Title: Heat shock protein beta-1 (Hspb1), Mus musculus (entries 1 to 225 of 450)

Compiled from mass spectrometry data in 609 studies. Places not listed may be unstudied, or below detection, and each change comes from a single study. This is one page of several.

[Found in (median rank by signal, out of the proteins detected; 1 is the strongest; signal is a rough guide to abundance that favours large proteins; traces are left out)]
- C2C12 cells | rank 20 of 4900 (3 studies, 17 to 45)
- C2C12 myoblasts | rank 19 of 1700 (1 study)
- renal proximal tubule cells | rank 28 of 2000 (1 study)
- mIMCD-3 cells | rank 49 of 5100 (2 studies, 9 to 89)
- pericytes | rank 53 of 5000 (1 study)
- C2C12 myotubes | rank 46 of 3700 (4 studies, 26 to 71)
- paw skin | rank 69 of 6900 (2 studies, 65 to 73)
- lens fiber cells | rank 48 of 2300 (1 study)
- stomach | rank 88 of 7700 (3 studies, 74 to 130)
- large intestine | rank 89 of 7300 (1 study)
- aortic root | rank 52 of 2400 (1 study)
- superior mesenteric artery | rank 62 of 2400 (1 study)
- muscle-tendon junction | rank 76 of 3400 (1 study)
- forepaw | rank 82 of 3500 (1 study)
- CGR8 cells | rank 110 of 6000 (1 study)
- back skin | rank 89 of 3600 (1 study)
- aorta | rank 80 of 2800 (6 studies, 28 to 180)
- tear fluid | rank 59 of 1300 (2 studies, 50 to 68)
- brain endothelial cells | rank 95 of 3100 (7 studies, 27 to 200)
- flexor digitorum brevis muscle | rank 71 of 1700 (1 study)
- soleus muscle | rank 93 of 2700 (9 studies, middle half 79 to 140)
- pluripotent stem cells | rank 150 of 7000 (1 study)
- thoracic aorta | rank 120 of 4400 (2 studies, 120 to 130)
- cardiac outflow tract | rank 150 of 6200 (1 study)
- gastruloids | rank 130 of 5000 (1 study)
- saliva | rank 100 of 2700 (1 study)
- peripheral nerve | rank 110 of 2900 (1 study)
- colon | rank 120 of 3300 (12 studies, middle half 92 to 150)
- cornea (Mus musculus with Homo sapiens) | rank 61 of 830 (1 study)
- embryonic stem cells | rank 160 of 4900 (26 studies, middle half 100 to 250)
- mammary tumor cells | rank 120 of 2800 (2 studies, 110 to 130)
- skin | rank 120 of 2600 (4 studies, 57 to 300)
- nucleus pulposus | rank 160 of 4300 (1 study)
- triceps brachii muscle | rank 110 of 2000 (1 study)
- kidney glomerulus | rank 230 of 8800 (1 study)
- dorsal root ganglion | rank 220 of 7900 (3 studies, 180 to 2000)
- sciatic nerve | rank 200 of 5500 (6 studies, 87 to 1200)
- cerebral microvessels | rank 130 of 2300 (1 study)
- gonadal adipose tissue | rank 220 of 6400 (1 study)
- cecum | rank 180 of 4200 (1 study)
- left ventricle | rank 190 of 4600 (7 studies, 110 to 290)
- diaphragm | rank 220 of 6100 (1 study)
- heart endothelial cells | rank 86 of 820 (1 study)
- aortic arch | rank 130 of 1700 (3 studies, 88 to 220)
- Renca cells | rank 96 of 920 (1 study)
- colon (Mus musculus with Citrobacter rodentium) | rank 220 of 4700 (1 study)
- subcutaneous white adipose tissue | rank 270 of 6100 (3 studies, 160 to 340)
- tibialis anterior muscle | rank 150 of 1900 (4 studies, 150 to 210)
- cornea | rank 110 of 1000 (2 studies, 51 to 170)
- skeletal muscle endothelial cells | rank 99 of 810 (1 study)
- prostate | rank 200 of 3100 (2 studies, 160 to 230)
- epididymal white adipose tissue | rank 250 of 4800 (5 studies, 150 to 530)
- small mesenteric artery | rank 120 of 1100 (1 study)
- intestinal smooth muscle | rank 110 of 960 (1 study)
- right ventricle | rank 250 of 4800 (4 studies, 170 to 310)
- heart | rank 210 of 3300 (40 studies, middle half 160 to 260)
- extensor digitorum longus muscle | rank 230 of 3400 (2 studies, 190 to 270)
- heart infarct border zone | rank 210 of 2900 (1 study)
- skeletal muscle | rank 220 of 3000 (18 studies, middle half 140 to 280)
- lung | rank 290 of 5000 (22 studies, middle half 180 to 470)
- quadriceps muscle | rank 240 of 3100 (3 studies, 170 to 430)
- MPC3 cells | rank 220 of 2500 (1 study)
- primary myoblasts | rank 320 of 5000 (2 studies, 100 to 520)
- heart left ventricle | rank 220 of 2500 (8 studies, middle half 200 to 360)
- cochlea | rank 160 of 1300 (1 study)
- gastrocnemius muscle | rank 220 of 2300 (8 studies, middle half 190 to 250)
- rectus femoris muscle | rank 230 of 2700 (1 study)
- embryonic heart ventricle | rank 100 of 500 (1 study)
- granulosa cells | rank 260 of 3200 (1 study)
- abscess interface (Mus musculus with Staphylococcus aureus) | rank 220 of 2200 (1 study)
- calvarial osteoblasts | rank 350 of 4800 (1 study)
- visceral adipose tissue | rank 430 of 6300 (2 studies, 320 to 540)
- muscle | rank 320 of 3500 (3 studies, 220 to 320)
- kidney medullary cells | rank 350 of 4200 (1 study)
- oral lavage | rank 79 of 200 (1 study)
- right atrium | rank 420 of 5500 (2 studies, 160 to 680)
- kidney abscess (Mus musculus with Staphylococcus aureus) | rank 260 of 2100 (1 study)
- middle cerebral artery | rank 190 of 1100 (1 study)
- circle of Willis | rank 360 of 4000 (1 study)
- adipose tissue | rank 470 of 6500 (1 study)
- left atrium | rank 440 of 5300 (2 studies, 170 to 700)
- hippocampal slice culture | rank 250 of 1800 (1 study)
- distal colon | rank 470 of 6000 (1 study)
- CLU177 cells | rank 410 of 4100 (1 study)
- plantaris muscle | rank 110 of 300 (1 study)
- skeletal muscle fibers | rank 250 of 1500 (3 studies, 220 to 340)
- cecal submucosal edema | rank 310 of 2100 (1 study)
- intestine | rank 600 of 7600 (3 studies, 410 to 640)
- lung fibroblasts | rank 580 of 7100 (1 study)
- carotid artery | rank 120 of 300 (1 study)
- cortical astrocytes | rank 430 of 3900 (2 studies, 340 to 520)
- cardiomyocytes | rank 280 of 1600 (4 studies, 210 to 440)
- gonadal white adipocytes | rank 610 of 7600 (1 study)
- tendon | rank 390 of 3000 (2 studies, 78 to 690)
- lung endothelial cells | rank 220 of 900 (1 study)
- primary hepatocytes | rank 510 of 4900 (2 studies, 400 to 610)
- trachea | rank 260 of 1300 (1 study)
- glomeruli | rank 720 of 9700 (1 study)
- pancreatic cancer organoids | rank 530 of 5100 (1 study)
- glomerulus | rank 490 of 4200 (5 studies, 160 to 1500)
- brown adipose tissue | rank 480 of 3800 (12 studies, middle half 420 to 570)
- iKras PDAC cells | rank 560 of 5100 (1 study)
- ileum (Mus musculus with Schistosoma mansoni) | rank 260 of 1100 (1 study)
- muscle stem cells | rank 610 of 5900 (2 studies, 270 to 950)
- glomerular endothelial cells | rank 520 of 4000 (1 study)
- subcutaneous adipose tissue | rank 660 of 6200 (2 studies)
- bronchoalveolar lavage fluid | rank 280 of 1100 (3 studies, 220 to 380)
- testis | rank 620 of 5100 (8 studies, middle half 420 to 1100)
- embryonic fibroblasts | rank 710 of 6400 (23 studies, middle half 520 to 1500)
- lens | rank 510 of 3100 (2 studies, 430 to 590)
- intestinal crypts | rank 590 of 4100 (1 study)
- proximal colon | rank 750 of 5900 (1 study)
- sublingual gland | rank 620 of 3900 (1 study)
- amniotic fluid | rank 230 of 530 (1 study)
- spinal cord | rank 580 of 3300 (6 studies, 280 to 1600)
- ileum | rank 650 of 3600 (2 studies, 340 to 970)
- astrocytes | rank 860 of 6200 (1 study)
- cardiac endothelial cells | rank 510 of 2100 (1 study)
- colon epithelium (Mus musculus with Citrobacter rodentium) | rank 910 of 6300 (1 study)
- spleen | rank 980 of 7000 (10 studies, middle half 800 to 1600)
- ear dermis | rank 520 of 2000 (1 study)
- jejunum | rank 920 of 5400 (3 studies, 350 to 2700)
- small intestine | rank 970 of 6000 (2 studies, 940 to 990)
- back skin dermis | rank 550 of 1900 (1 study)
- kidney (Mus musculus with Mouse kidney parvovirus) | rank 580 of 2100 (1 study)
- forebrain | rank 1200 of 7600 (1 study)
- lung tumor | rank 960 of 5000 (2 studies)
- hepatocytes | rank 1100 of 6600 (3 studies, 630 to 1200)
- seminal vesicle | rank 340 of 560 (1 study)
- MH22a cells | rank 1200 of 6300 (1 study)
- pulmonary artery smooth muscle cells | rank 700 of 2200 (1 study)
- thymus | rank 1400 of 7900 (2 studies, 1100 to 1700)
- ovary | rank 1300 of 6900 (2 studies, 800 to 1800)
- neuroblastoma tumor | rank 1400 of 8200 (2 studies, 1400 to 1500)
- blood plasma | rank 510 of 960 (5 studies, 140 to 670)
- AML12 cells | rank 1100 of 4100 (3 studies, 410 to 3900)
- cultured microglia | rank 1500 of 7000 (1 study)
- pancreas | rank 1500 of 7400 (2 studies, 1200 to 1900)
- tail tendon | rank 870 of 2300 (1 study)
- type II pneumocytes | rank 730 of 1600 (1 study)
- lymph node fibroblastic reticular cells | rank 960 of 2800 (1 study)
- submandibular gland | rank 1100 of 3900 (1 study)
- mini-oocytes | rank 1400 of 6000 (1 study)
- kidney | rank 1400 of 5700 (21 studies, middle half 1200 to 1900)
- cerebrospinal fluid | rank 850 of 1900 (3 studies, 510 to 870)
- midbrain | rank 1400 of 5100 (1 study)
- gonadal white adipose tissue | rank 640 of 1000 (1 study)
- liver-recruited macrophages | rank 1400 of 4600 (1 study)
- fibroblasts | rank 1600 of 6400 (2 studies, 700 to 2600)
- kidney cortex | rank 880 of 1700 (2 studies, 650 to 1100)
- LM3 cells | rank 1600 of 5800 (1 study)
- skin fibroblasts | rank 1600 of 5400 (1 study)
- pancreatic ductal adenocarcinoma xenograft (Homo sapiens with Mus musculus) | rank 1100 of 2800 (1 study)
- microglia | rank 1800 of 6700 (4 studies, 1200 to 2500)
- cerebellum | rank 1700 of 6000 (7 studies, 1300 to 4200)
- dentate gyrus | rank 1400 of 3800 (2 studies, 600 to 2200)
- reprogrammed hepatocytes | rank 1400 of 3800 (1 study)
- tenocytes | rank 1900 of 6200 (1 study)
- liver sinusoidal endothelial cells | rank 2000 of 6500 (1 study)
- morula | rank 1700 of 4300 (2 studies, 970 to 2400)
- alveolar type 2 cells | rank 1600 of 3700 (1 study)
- liver | rank 1900 of 5100 (61 studies, middle half 1500 to 2600)
- pancreatic islets | rank 2300 of 7200 (4 studies, 1400 to 4000)
- hypothalamus | rank 2100 of 6300 (5 studies, 1500 to 3200)
- podocytes | rank 1600 of 3500 (1 study)
- synovial fluid | rank 1200 of 2000 (1 study)
- cerebral cortex | rank 2300 of 6700 (8 studies, middle half 1900 to 2600)
- cortical thymic epithelial cells | rank 1500 of 2900 (1 study)
- round spermatids | rank 2000 of 5200 (1 study)
- late 2-cell embryo | rank 2000 of 5200 (2 studies, 1800 to 2300)
- Y1 cells | rank 1700 of 3400 (1 study)
- kidney tubules | rank 2200 of 6100 (2 studies, 2100 to 2400)
- intestinal epithelial cells | rank 2500 of 7300 (1 study)
- colon epithelial cells | rank 2400 of 6800 (3 studies, 1200 to 2900)
- small cell lung cancer cells | rank 2200 of 5700 (1 study)
- late 1-cell embryo | rank 2200 of 5200 (2 studies, 1000 to 3300)
- frontal cortex | rank 2000 of 4200 (1 study)
- cortical GFP-negative cells | rank 2000 of 3900 (2 studies, 2000 to 2100)
- bone marrow | rank 2600 of 6200 (3 studies, 1500 to 3200)
- brain | rank 2500 of 6000 (26 studies, middle half 1700 to 3000)
- somites | rank 2800 of 7500 (1 study)
- blood myeloid cells | rank 2600 of 6000 (1 study)
- posterior presomitic mesoderm | rank 2900 of 7400 (1 study)
- gastric epithelial cells | rank 2200 of 4400 (1 study)
- anterior presomitic mesoderm | rank 2900 of 7500 (1 study)
- blastocyst | rank 2300 of 4400 (3 studies, 360 to 2800)
- pancreatic epithelial cells | rank 2500 of 5400 (1 study)
- cortico-hippocampal neurons | rank 2200 of 3800 (1 study)
- olfactory bulb | rank 2600 of 5200 (2 studies, 620 to 4500)
- retina | rank 2400 of 4500 (6 studies, 510 to 3400)
- calvaria | rank 2400 of 4600 (1 study)
- lung neutrophils | rank 2200 of 3800 (1 study)
- hippocampus | rank 2600 of 5000 (19 studies, middle half 2100 to 2900)
- striatum | rank 2800 of 5700 (5 studies, 2000 to 4600)
- thalamus | rank 3500 of 8800 (1 study)
- sperm | rank 2600 of 4600 (2 studies, 2500 to 2600)
- hippocampal graft (Homo sapiens with Mus musculus) | rank 3300 of 7600 (1 study)
- MII oocytes | rank 2500 of 4200 (2 studies, 1400 to 3500)
- prefrontal cortex | rank 2900 of 5600 (4 studies, 2000 to 3400)
- spermatogonia | rank 3300 of 7300 (1 study)
- pelvis | rank 3100 of 6100 (1 study)
- CD4+ T cells | rank 2700 of 4700 (2 studies, 1500 to 4000)
- head | rank 3100 of 5800 (1 study)
- MEF cells | rank 2900 of 5100 (1 study)
- cortex | rank 2700 of 4200 (3 studies, 1700 to 2700)
- CD8+ T cells | rank 3600 of 7700 (2 studies, 3300 to 3900)
- naive CD4+ T cells | rank 2800 of 4500 (1 study)
- forearm bone | rank 3500 of 6400 (1 study)
- nucleus accumbens | rank 3200 of 5400 (1 study)
- mammary xenograft tumor (Homo sapiens with Mus musculus) | rank 4000 of 8100 (1 study)
- embryo head | rank 3900 of 7400 (1 study)
- neural retina | rank 3600 of 6200 (2 studies, 2400 to 4700)
- embryo | rank 3800 of 5700 (1 study)
- pancreatic cancer cells | rank 4300 of 7100 (1 study)
- NIH-3T3 cells | rank 4700 of 6800 (1 study)
- B16-F10 cells | rank 5100 of 7400 (1 study)

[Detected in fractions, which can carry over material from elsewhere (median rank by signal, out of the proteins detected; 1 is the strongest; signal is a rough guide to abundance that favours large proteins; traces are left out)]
- C2C12 cells, cytoplasm | rank 29 of 6900 (1 study)
- dental epithelium, nucleus | rank 25 of 2000 (1 study)
- skeletal muscle, insoluble fraction | rank 57 of 1800 (1 study)
- brain microvessels, microvascular fragments | rank 130 of 9100 (1 study)
- embryonic fibroblasts, cytoplasm | rank 75 of 2000 (1 study)
- lung, nuclear extract | rank 150 of 7400 (1 study)
- skeletal muscle, soluble fraction | rank 99 of 3100 (1 study)
- lens, membranes | rank 33 of 330 (1 study)
- stem cells, chromatin | rank 140 of 4300 (1 study)